**Whole-cell proteome of Chlamydomonas reinhardtii strain cc124 grown in TAP medium (1 to 202 of 2836)**

This dataset covers whole cells of the laboratory wild-type strain cc124 of the unicellular green alga Chlamydomonas reinhardtii. Cultures grew in TAP medium, which supplies acetate as a carbon source alongside light, and were held in mid-log phase before harvest. Proteins were digested and quantified by label-free mass spectrometry. In the study this strain served as a background for a pgr5 mutant, which lacks a regulator of cyclic electron flow around photosystem I.

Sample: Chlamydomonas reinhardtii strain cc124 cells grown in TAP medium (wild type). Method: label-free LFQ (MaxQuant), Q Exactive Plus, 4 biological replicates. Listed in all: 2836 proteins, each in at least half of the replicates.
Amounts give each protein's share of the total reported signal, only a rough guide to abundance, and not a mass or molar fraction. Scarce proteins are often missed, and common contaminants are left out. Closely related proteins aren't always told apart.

EEF1A3 (Putative eukaryotic translation initiation factor 1 alpha___(1 of 1) KOG0459 - Polypeptide release factor 3): 2.4%; rbcL (Ribulose bisphosphate carboxylase large chain): 1.9%; METE: 1.8%; atpA (ATP synthase subunit alpha, chloroplastic): 1.6%; atpB (ATP synthase subunit beta, chloroplastic): 1.5%; psbC (Photosystem II CP43 reaction center protein): 1.5%; psbB (Photosystem II CP47 reaction center protein): 1.4%; PSBO (Photosystem II Oxygen Evolution Enhancer protein 1___(1 of 1) K02716 - photosystem II oxygen-evolving enhancer protein 1 (psbO)): 1.3%; LHCBM5 (Light-harvesting Chlorophyll a/b binding protein of LHCII___(1 of 6) K08912 - light-harvesting complex II chlorophyll a/b binding protein 1 (LHCB1)): 1.2%; SAH1 (S-Adenosyl homocysteine hydrolase___(1 of 1) 3.3.1.1 - Adenosylhomocysteinase / SAHase): 1.2%; CAH5 (Mitochondrial carbonic anhydrase___(1 of 3) PTHR11002//PTHR11002:SF17 - CARBONIC ANHYDRASE // SUBFAMILY NOT NAMED): 1.1%; psbD (Photosystem II D2 protein): 1.1%; GAPA (Glyceraldehyde-3-phosphate dehydrogenase A, chloroplastic): 1.1%; PSBP (Oxygen-evolving enhancer protein 2, chloroplastic): 0.99%; ALDCHL (Fructose-bisphosphate aldolase 1, chloroplastic): 0.96%; ICL1 (Isocitrate lyase___(1 of 1) 4.1.3.1 - Isocitrate lyase / Isocitritase): 0.82%; LHCBM3 (Light-harvesting complex II chlorophyll a/b binding protein M3___(1 of 6) K08912 - light-harvesting complex II chlorophyll a/b binding protein 1 (LHCB1)): 0.79%; LHCBM4 (Light-harvesting Chlorophyll a/b binding protein of LHCII___(1 of 6) K08912 - light-harvesting complex II chlorophyll a/b binding protein 1 (LHCB1)): 0.74%.
PGK1 (Phosphoglycerate kinase, chloroplast precursor___(1 of 1) 2.7.2.3 - Phosphoglycerate kinase): 0.72%; RBCS2/RBCS1 (Ribulose bisphosphate carboxylase small subunit, chloroplastic 2): 0.69%; EFG2 (Ribosomal protein S5/Elongation Factor G/III/V family protein___(1 of 1) K03234 - elongation factor 2 (EEF2)): 0.69%; LHCBM1 (Light-harvesting Chlorophyll a/b binding protein of LHCII___(1 of 3) K08913 - light-harvesting complex II chlorophyll a/b binding protein 2 (LHCB2)): 0.68%; ATP1A (Mitochondrial F1F0 ATP synthase, alpha subunit___(1 of 1) K02132 - F-type H+-transporting ATPase subunit alpha (ATPeF1A, ATP5A1, ATP1)): 0.66%; ACH1 (Aconitate hydratase___(1 of 1) 4.2.1.3 - Aconitate hydratase / Citrate(isocitrate) hydro-lyase): 0.65%; PCK1 (Phosphoenolpyruvate carboxykinase___(1 of 1) 4.1.1.49): 0.64%; Lhcb4 (Chlorophyll a-b binding protein CP29): 0.64%; METM (S-adenosylmethionine synthase): 0.63%; PETE (Plastocyanin, chloroplastic): 0.6%; PSAF (Photosystem I reaction center subunit III, chloroplastic): 0.58%; PSBQ (Oxygen-evolving enhancer protein 3, chloroplastic): 0.57%; TRK1 (Transketolase___(1 of 1) 2.2.1.1 - Transketolase / Glycoaldehyde transferase): 0.56%; LHCB5: 0.55%; ACS3 (Acetyl-CoA synthetase/ligase___(1 of 3) K01895 - acetyl-CoA synthetase (ACSS, acs)): 0.53%; CAH1 (Carbonic anhydrase 1): 0.53%; TUBB1 (Tubulin beta-1/beta-2 chain): 0.52%; psaB (Photosystem I P700 chlorophyll a apoprotein A2): 0.52%.
psbE (Cytochrome b559 subunit alpha): 0.5%; HSP70A (Heat shock protein 70A___(1 of 1) K03283 - heat shock 70kDa protein 1/8 (HSPA1_8)): 0.5%; RPL4 (Ribosomal protein L4___(1 of 1) K02930 - large subunit ribosomal protein L4e (RP-L4e, RPL4)): 0.49%; psbA (Photosystem II protein D1): 0.48%; PGH1 (Enolase___(1 of 1) 4.2.1.11 - Phosphopyruvate hydratase / Enolase): 0.48%; psaA (Photosystem I P700 chlorophyll a apoprotein A1): 0.48%; LHCBM7 (Light-harvesting Chlorophyll a/b binding protein of LHCII___(1 of 3) K08913 - light-harvesting complex II chlorophyll a/b binding protein 2 (LHCB2)): 0.47%; ATP2 (ATP synthase subunit beta, mitochondrial): 0.46%; TUBA1 (Tubulin alpha-1 chain): 0.42%; LHCA6 (Light-harvesting protein of photosystem I___(1 of 2) K08910 - light-harvesting complex I chlorophyll a/b binding protein 4 (LHCA4)): 0.42%; RB60 (Protein disulfide isomerase 1___(1 of 1) K09580 - protein disulfide-isomerase A1 (PDIA1, P4HB)): 0.42%; MAS1 (Malate synthase___(1 of 1) 2.3.3.9 - Malate synthase / Malic-condensing enzyme): 0.42%; RPP0 (Acidic ribosomal protein P0, Ribosomal protein L10___(1 of 1) K02941 - large subunit ribosomal protein LP0 (RP-LP0, RPLP0)): 0.4%; petA (Cytochrome f): 0.39%; LHCA8 (Light-harvesting protein of photosystem I___(1 of 3) K08911 - light-harvesting complex I chlorophyll a/b binding protein 5 (LHCA5)): 0.38%; tufA (Elongation factor Tu, chloroplastic): 0.38%; CHLRE_06g263250v5 (//unknown protein//): 0.38%; GBLP (Small ribosomal subunit protein RACK1): 0.37%.
psaD (Photosystem I reaction center subunit II, chloroplastic): 0.37%; ABT (ADP,ATP carrier protein): 0.36%; RPS4 (Cytosolic 80S ribosomal protein S4___(1 of 1) K02987 - small subunit ribosomal protein S4e (RP-S4e, RPS4)): 0.36%; FNR1 (Ferredoxin-NADP reductase, chloroplast___(1 of 1) 1.18.1.2 - Ferredoxin--NADP(+) reductase): 0.35%; MCP14 (Mitochondrial substrate carrier protein___(1 of 1) K15104 - solute carrier family 25 (mitochondrial oxoglutarate transporter), member 11 (SLC25A11, OGC)): 0.35%; CHLRE_04g222700v5 (Elongation Factor 3 and ABC transporter___(1 of 2) K03235 - elongation factor 3 (EF3, TEF3)): 0.34%; PFL1 (Pyruvate-formate lyase___(1 of 1) 2.3.1.54 - Formate C-acetyltransferase / Pyruvate formate-lyase): 0.33%; psbH (Photosystem II reaction center protein H): 0.32%; HSP90A (Heat shock protein 90A___(1 of 1) K04079 - molecular chaperone HtpG (htpG, HSP90A)): 0.31%; THI1 (Thiamine thiazole synthase, chloroplastic): 0.31%; RPL13 (Cytosolic 80S ribosomal protein L12___(1 of 1) K02873 - large subunit ribosomal protein L13e (RP-L13e, RPL13)): 0.3%; FAP303 (Flagellar Associated Protein 303___(1 of 3) PTHR13780//PTHR13780:SF49 - AMP-ACTIVATED PROTEIN KINASE, GAMMA REGULATORY SUBUNIT // SUBFAMILY NOT NAMED): 0.3%; PRX2 (2-cys Peroxiredoxin___(1 of 3) K03386 - peroxiredoxin (alkyl hydroperoxide reductase subunit C)): 0.3%; FEA2 (Fe-assimilation protein___(1 of 2) PF07692 - Low iron-inducible periplasmic protein (Fea1)): 0.3%; HSP70B (Heat shock protein 70B___(1 of 1) PTHR19375//PTHR19375:SF147 - HEAT SHOCK PROTEIN 70KDA // SUBFAMILY NOT NAMED): 0.29%; MDN1 (NAD-dependent malate dehydrogenase, chloroplastic___(1 of 1) PTHR11540//PTHR11540:SF14 - MALATE AND LACTATE DEHYDROGENASE // MALATE DEHYDROGENASE, CHLOROPLASTIC): 0.29%; RPS8 (Cytosolic 80S ribosomal protein S8___(1 of 1) K02995 - small subunit ribosomal protein S8e (RP-S8e, RPS8)): 0.28%; RPL6 (Cytosolic 80S ribosomal protein L6___(1 of 1) K02934 - large subunit ribosomal protein L6e (RP-L6e, RPL6)): 0.27%.
RPS14 (Small ribosomal subunit protein uS11): 0.27%; RPL14 (Cytosolic 80S ribosomal protein L14___(1 of 1) K02875 - large subunit ribosomal protein L14e (RP-L14e, RPL14)): 0.27%; GAP1 (Glyceraldehyde 3-phosphate dehydrogenase___(1 of 2) 1.2.1.12 - Glyceraldehyde-3-phosphate dehydrogenase (phosphorylating) / Triosephosphate dehydrogenase): 0.26%; PHO2 (Starch phosphorylase___(1 of 2) 2.4.1.1 - Glycogen phosphorylase / Polyphosphorylase): 0.26%; ADH1 (Dual function alcohol/acetaldehyde dehydrogenase___(1 of 3) 1.2.1.10): 0.26%; PSAG (Photosystem I reaction center subunit V, chloroplastic): 0.26%; VDAC2 (Voltage-dependent anion-selective channel protein___(1 of 2) K15040 - voltage-dependent anion channel protein 2 (VDAC2)): 0.26%; RPL3 (Cytosolic 80S ribosomal protein L3___(1 of 1) K02925 - large subunit ribosomal protein L3e (RP-L3e, RPL3)): 0.26%; RPS6 (Cytosolic 80S ribosomal protein S6___(1 of 1) K02991 - small subunit ribosomal protein S6e (RP-S6e, RPS6)): 0.25%; SEBP1 (Sedoheptulose-1,7-bisphosphatase___(1 of 2) 3.1.3.37 - Sedoheptulose-bisphosphatase / Sedoheptulose-1,7-bisphosphatase): 0.25%; PRX1 (2-cys Peroxiredoxin___(1 of 1) PTHR10681//PTHR10681:SF108 - THIOREDOXIN PEROXIDASE // 2-CYS PEROXIREDOXIN BAS1, CHLOROPLASTIC): 0.25%; CHLRE_09g394436v5 ((1 of 1) PF03030 - Inorganic H+ pyrophosphatase (H_PPase)): 0.25%; LHCA1: 0.25%; LHCA5 (Light-harvesting protein 5 of photosystem I___(1 of 2) K08910 - light-harvesting complex I chlorophyll a/b binding protein 4 (LHCA4)): 0.25%; FTT1 (14-3-3-like protein): 0.24%; FAP24 (Flagellar Associated Protein 24): 0.24%; ATPC (ATP synthase gamma chain, chloroplastic): 0.23%; RPL13A (Cytosolic 80S ribosomal protein L13a___(1 of 1) K02872 - large subunit ribosomal protein L13Ae (RP-L13Ae, RPL13A)): 0.23%.
BIP1 (Endoplasmic reticulum associated Hsp70 protein___(1 of 2) K09490 - heat shock 70kDa protein 5 (HSPA5, BIP)): 0.23%; FEA1 (Fe-assimilation protein___(1 of 2) PF07692 - Low iron-inducible periplasmic protein (Fea1)): 0.23%; CHLREDRAFT_168484 (Small ribosomal subunit protein eS1): 0.23%; PSBR (Photosystem II protein PSBR, chloroplastic): 0.22%; RPS9 (Cytosolic 80S ribosomal protein S9___(1 of 1) K02997 - small subunit ribosomal protein S9e (RP-S9e, RPS9)): 0.22%; LCIC (Low-CO2 inducible protein C): 0.21%; LHCA4 (light-harvesting protein of photosystem I___(1 of 1) K08908 - light-harvesting complex I chlorophyll a/b binding protein 2 (LHCA2)): 0.21%; RPL27 (Cytosolic 80S ribosomal protein L27___(1 of 1) K02901 - large subunit ribosomal protein L27e (RP-L27e, RPL27)): 0.21%; LHCA7 (Light-harvesting protein of photosystem I___(1 of 3) K08911 - light-harvesting complex I chlorophyll a/b binding protein 5 (LHCA5)): 0.21%; FTSH2: 0.21%; GSN1 (Glutamate synthase, NADH-dependent___(1 of 1) 1.4.1.14): 0.21%; CHLRE_07g344400v5 ((1 of 3) 1.1.1.95 - Phosphoglycerate dehydrogenase / Phosphoglyceric acid dehydrogenase): 0.21%; RPS18 (Cytosolic 80S ribosomal protein S18___(1 of 1) K02964 - small subunit ribosomal protein S18e (RP-S18e, RPS18)): 0.21%; LCIB (Low-CO2-inducible protein B): 0.21%; GP2: 0.2%; CGLD37 (glycine-rich RNA-binding protein___(1 of 90) PF00076 - RNA recognition motif. (a.k.a. RRM, RBD, or RNP domain) (RRM_1)): 0.2%; FTSH1: 0.2%; CHLRE_01g050950v5 ((1 of 1) 1.3.1.83 - Geranylgeranyl diphosphate reductase / Geranylgeranyl reductase): 0.2%.
LHCA9 (Light-harvesting protein of photosystem I___(1 of 3) K08911 - light-harvesting complex I chlorophyll a/b binding protein 5 (LHCA5)): 0.2%; EIF4A (Eukaryotic initiation factor 4A___(1 of 1) PTHR24031//PTHR24031:SF308 - RNA HELICASE // SUBFAMILY NOT NAMED): 0.2%; SHMT2 (Serine hydroxymethyltransferase___(1 of 3) 2.1.2.1 - Glycine hydroxymethyltransferase / Threonine aldolase): 0.2%; FTT2 (14-3-3 protein___(1 of 2) K06630 - 14-3-3 protein epsilon (YWHAE)): 0.19%; CARB1 (Biotin carboxylase___(1 of 1) K01961 - acetyl-CoA carboxylase, biotin carboxylase subunit (accC)): 0.19%; CHLRE_13g573351v5 ((1 of 1) K02960 - small subunit ribosomal protein S16e (RP-S16e, RPS16)): 0.19%; CMP1 (Carbamoyl phosphate synthase, large subunit___(1 of 1) K01955 - carbamoyl-phosphate synthase large subunit (carB, CPA2)): 0.18%; RPP2 (Acidic ribosomal protein P2___(1 of 1) K02943 - large subunit ribosomal protein LP2 (RP-LP2, RPLP2)): 0.18%; RPL18A (Cytosolic 80S ribosomal protein L18a___(1 of 1) K02882 - large subunit ribosomal protein L18Ae (RP-L18Ae, RPL18A)): 0.18%; DII4 (Actin): 0.18%; GLN2 (Glutamine synthetase___(1 of 2) PTHR20852:SF57 - GLUTAMINE SYNTHETASE 2 CYTOPLASMIC): 0.18%; RPL10A (Cytosolic 80S ribosomal protein L10a___(1 of 1) K02865 - large subunit ribosomal protein L10Ae (RP-L10Ae, RPL10A)): 0.18%; AST1 (Aspartate aminotransferase___(1 of 1) K14454 - aspartate aminotransferase, cytoplasmic (GOT1)): 0.18%; MDY4 (Malate dehydrogenase 4___(1 of 3) K00026 - malate dehydrogenase (MDH2)): 0.17%; RPS13 (Cytosolic 80S ribosomal protein S13___(1 of 1) K02953 - small subunit ribosomal protein S13e (RP-S13e, RPS13)): 0.17%; MDY5 (NADP-Malate Dehydrogenase___(1 of 1) 1.1.1.82): 0.17%; CPN60A (Chaperonin 60A___(1 of 1) PTHR11353:SF11 - CHAPERONIN 60 SUBUNIT ALPHA 1, CHLOROPLASTIC): 0.17%; RPL7 (Cytosolic 80S ribosomal protein L7___(1 of 1) K02937 - large subunit ribosomal protein L7e (RP-L7e, RPL7)): 0.17%.
RPL10 (Cytosolic 80S ribosomal protein L10___(1 of 1) K02866 - large subunit ribosomal protein L10e (RP-L10e, RPL10)): 0.17%; AAI1 (Acetohydroxy acid isomeroreductase___(1 of 1) 1.1.1.86 - Ketol-acid reductoisomerase (NADP(+)) / Dihydroxyisovalerate dehydrogenase (isomerizing)): 0.17%; PRKA (Phosphoribulokinase, chloroplastic): 0.17%; CIS2 (Citrate synthase, glyoxysomal/microbody form___(1 of 1) PTHR11739:SF4 - CITRATE SYNTHASE, PEROXISOMAL): 0.17%; COP1 (Chlamyopsin 1): 0.16%; rps3 (Small ribosomal subunit protein uS3c): 0.16%; ASA1 (Mitochondrial F1F0 ATP synthase associated protein 1): 0.16%; MPPA2 (Mitochondrial processing peptidase alpha subunit and Complex III Core II subunit___(1 of 1) PTHR11851:SF120 - MITOCHONDRIAL-PROCESSING PEPTIDASE SUBUNIT ALPHA-2): 0.16%; H4-I (Histone H4): 0.16%; RPL9 (Cytosolic 80S ribosomal protein L9___(1 of 1) K02940 - large subunit ribosomal protein L9e (RP-L9e, RPL9)): 0.16%; FAP103 (Flagellar Associated Protein 103___(1 of 4) K00940 - nucleoside-diphosphate kinase (ndk, NME)): 0.16%; RPS5 (Cytosolic 80S ribosomal protein S5___(1 of 1) K02989 - small subunit ribosomal protein S5e (RP-S5e, RPS5)): 0.16%; ATPVA1 (Vacuolar ATP synthase subunit A___(1 of 1) K02145 - V-type H+-transporting ATPase subunit A (ATPeV1A, ATP6A)): 0.15%; EFG1 (Chloroplast elongation factor G___(1 of 1) K02355 - elongation factor G (fusA, GFM, EFG)): 0.15%; LHCA2 (Light-harvesting protein of photosystem I___(1 of 24) PTHR21649 - CHLOROPHYLL A/B BINDING PROTEIN): 0.15%; UPT1 (UDP-Arabinosyl mutase. .___(1 of 1) 5.4.99.30 - UDP-arabinopyranose mutase): 0.15%; RPL19 (Cytosolic 80S ribosomal protein L19___(1 of 1) K02885 - large subunit ribosomal protein L19e (RP-L19e, RPL19)): 0.15%; RPL27A (Cytosolic 80S ribosomal protein L27a___(1 of 1) K02900 - large subunit ribosomal protein L27Ae (RP-L27Ae, RPL27A)): 0.15%.
RPS7 (Cytosolic 80S ribosomal protein S7___(1 of 1) K02993 - small subunit ribosomal protein S7e (RP-S7e, RPS7)): 0.15%; AGS1 (Argininosuccinate synthase___(1 of 1) 6.3.4.5 - Argininosuccinate synthase / Citrulline--aspartate ligase): 0.15%; atpF (ATP synthase subunit b, chloroplastic): 0.14%; CHLRE_01g054500v5 ((1 of 1) 1.6.1.2 - NAD(P)(+) transhydrogenase (Re/Si-specific) / Transhydrogenase): 0.14%; GSF1 (Ferredoxin-dependent glutamate synthase___(1 of 1) 1.4.7.1): 0.14%; GLN1 (Glutamine synthetase___(1 of 2) PTHR20852:SF50 - GLUTAMINE SYNTHETASE CYTOSOLIC ISOZYME 1-1-RELATED): 0.14%; GBP1 (G-strand telomere binding protein___(1 of 3) PTHR23003 - RNA RECOGNITION MOTIF RRM DOMAIN CONTAINING PROTEIN): 0.14%; STA2 (Granule-bound starch synthase I___(1 of 2) 2.4.1.242 - NDP-glucose--starch glucosyltransferase / Waxy protein): 0.14%; CHLI1 (Magnesium chelatase subunit I, isoform 1___(1 of 2) PTHR32039//PTHR32039:SF9 - FAMILY NOT NAMED // MAGNESIUM-CHELATASE SUBUNIT CHLI-2, CHLOROPLASTIC): 0.14%; ATPD (ATP synthase delta chain, chloroplastic): 0.14%; RPL22 (Cytosolic 80S ribosomal protein L22___(1 of 1) K02891 - large subunit ribosomal protein L22e (RP-L22e, RPL22)): 0.14%; PRPL1 (Chloroplast ribosomal protein L1___(1 of 1) K02863 - large subunit ribosomal protein L1 (RP-L1, MRPL1, rplA)): 0.14%; RPL7A (Cytosolic 80S ribosomal protein L7a___(1 of 1) K02936 - large subunit ribosomal protein L7Ae (RP-L7Ae, RPL7A)): 0.14%; GCSP (Glycine cleavage system, P protein___(1 of 1) 1.4.4.2): 0.13%; RB38 (Chloroplast-targeted RNA-binding protein___(1 of 2) PTHR10302:SF8 - PROTEIN OSB2, CHLOROPLASTIC-RELATED): 0.13%; LCI5 (Low-CO2-inducible protein 5): 0.13%; CAS1 (Rhodanese-like Ca-sensing receptor___(1 of 25) PF00581 - Rhodanese-like domain (Rhodanese)): 0.13%; PST1 (Phosphoserine aminotransferase___(1 of 1) 2.6.1.52 - Phosphoserine transaminase / PSAT): 0.13%.
CHLRE_16g660150v5 ((1 of 1) K02969 - small subunit ribosomal protein S20e (RP-S20e, RPS20)): 0.13%; ACP2 (Acyl-carrier protein 2___(1 of 1) PTHR20863:SF28 - ACYL CARRIER PROTEIN 4, CHLOROPLASTIC): 0.13%; CHLRE_12g490350v5 (4-hydroxy-3-methylbut-2-en-1-yl diphosphate synthase (ferredoxin), chloroplastic): 0.13%; CRT2 (Calreticulin): 0.13%; PETs (Polyprotein of EF-Ts, chloroplastic): 0.13%; FBP2 (Fructose-1,6-bisphosphatase___(1 of 1) K03841 - fructose-1,6-bisphosphatase I (FBP, fbp)): 0.13%; CHLRE_05g234637v5 ((1 of 1) K02957 - small subunit ribosomal protein S15Ae (RP-S15Ae, RPS15A)): 0.12%; FAP102 (Flagellar Associated Protein 102___(1 of 20) PF02469): 0.12%; MPC5 (Mitochondrial phosphate carrier protein___(1 of 1) K15102 - solute carrier family 25 (mitochondrial phosphate transporter), member 3 (SLC25A3, PHC, PIC)): 0.12%; ATPF2 (ATP synthase subunit b', chloroplastic): 0.12%; PHC2 (Pherophorin-chlamydomonas homolog 2___(1 of 70) PF12499 - Pherophorin (DUF3707)): 0.12%; STA6 (ADP-glucose pyrophosphorylase small subunit___(1 of 1) PTHR22572//PTHR22572:SF79 - SUGAR-1-PHOSPHATE GUANYL TRANSFERASE // SUBFAMILY NOT NAMED): 0.12%; PSAH (Photosystem I reaction center subunit VI, chloroplastic): 0.12%; RCA1 (rubisco activase___(1 of 2) KOG0651 - 26S proteasome regulatory complex, ATPase RPT4): 0.12%; CHLRE_08g364800v5 ((1 of 1) 6.3.5.3 - Phosphoribosylformylglycinamidine synthase / Phosphoribosylformylglycinamidine synthetase): 0.12%; RPS2 (Cytosolic 80S ribosomal protein S2___(1 of 1) K02981 - small subunit ribosomal protein S2e (RP-S2e, RPS2)): 0.11%; RB47 (Polyadenylate-binding protein RB47___(1 of 1) K13126 - polyadenylate-binding protein (PABPC)): 0.11%; PGM1 (Phosphoglycerate mutase, 2,3-bisphosphoglycerate-independent___(1 of 1) K15633 - 2,3-bisphosphoglycerate-independent phosphoglycerate mutase (gpmI)): 0.11%.
MDAR1 (monodehydroascorbate reductase___(1 of 1) K08232 - monodehydroascorbate reductase (NADH) (E1.6.5.4)): 0.11%; RPL8 (Cytosolic 80S ribosomal protein L8___(1 of 1) K02938 - large subunit ribosomal protein L8e (RP-L8e, RPL8)): 0.11%; FMG2 (Flagella Membrane Glycoprotein 1B___(1 of 1) KOG1218 - Proteins containing Ca2+-binding EGF-like domains): 0.11%; LHCA3 (light-harvesting chlorophyll-a/b protein of photosystem I (Type III)___(1 of 1) PTHR21649:SF14 - PSI TYPE III CHLOROPHYLL A/B-BINDING PROTEIN): 0.11%; CHLRE_13g604650v5 ((1 of 1) PTHR10804//PTHR10804:SF11 - PROTEASE FAMILY M24 METHIONYL AMINOPEPTIDASE, AMINOPEPTIDASE P // PROLIFERATION-ASSOCIATED PROTEIN 2G4): 0.11%; CDC48 (Cell Division Cycle protein 48___(1 of 1) K13525 - transitional endoplasmic reticulum ATPase (VCP, CDC48)): 0.11%; RPL23A (Cytosolic 80S ribosomal protein L23a___(1 of 1) K02893 - large subunit ribosomal protein L23Ae (RP-L23Ae, RPL23A)): 0.11%; CHLRE_11g477950v5 ((1 of 4) PTHR16222//PTHR16222:SF17 - ADP-RIBOSYLGLYCOHYDROLASE // SUBFAMILY NOT NAMED): 0.11%; RPL5 (Cytosolic 80S ribosomal protein L5___(1 of 1) K02932 - large subunit ribosomal protein L5e (RP-L5e, RPL5)): 0.11%; TIC62 (possible chloroplast protein translocon component Tic62___(1 of 2) PTHR14194:SF71 - PRESTALK A DIFFERENTIATION PROTEIN A): 0.11%; UGD2 (UDP-glucose dehydrogenase___(1 of 3) 1.1.1.22 - UDP-glucose 6-dehydrogenase): 0.11%; PRPS5 (Chloroplast Ribosomal Protein S5___(1 of 2) K02988 - small subunit ribosomal protein S5 (RP-S5, MRPS5, rpsE)): 0.11%; SHMT1 (Serine hydroxymethyltransferase___(1 of 1) PTHR11680:SF10 - SERINE HYDROXYMETHYLTRANSFERASE 1, MITOCHONDRIAL): 0.11%; PBGD1 (Porphobilinogen deaminase___(1 of 2) 2.5.1.61 - Hydroxymethylbilane synthase / Uroporphyrinogen synthetase): 0.11%; CYN38 (Peptidyl-prolyl cis-trans isomerase, cyclophilin-type___(1 of 1) PTHR11071:SF236 - PEPTIDYL-PROLYL CIS-TRANS ISOMERASE CYP38, CHLOROPLASTIC): 0.11%; ASA2 (Mitochondrial F1F0 ATP synthase associated protein 2): 0.11%; LHCSR3.1 (Stress-related chlorophyll a/b binding protein 2___(1 of 3) K08907 - light-harvesting complex I chlorophyll a/b binding protein 1 (LHCA1)): 0.11%; RPS17 (Cytosolic 80S ribosomal protein S17___(1 of 1) K02962 - small subunit ribosomal protein S17e (RP-S17e, RPS17)): 0.11%.
rpl2 (Large ribosomal subunit protein uL2c): 0.11%; CYC1 (Cytochrome c): 0.1%; CPN60B2 (Chaperonin 60B2___(1 of 3) K04077 - chaperonin GroEL (groEL, HSPD1)): 0.1%; ppa2 (Soluble inorganic pyrophosphatase 2): 0.1%.

Photosynthetic proteins dominate the upper ranks: Rubisco, chloroplast ATP synthase, photosystem II core subunits, oxygen-evolving enhancers and several LHCII antenna proteins. Carbonic anhydrases, including the mitochondrial CAH5, are prominent, and glyoxylate-cycle enzymes such as isocitrate lyase and malate synthase point to acetate use.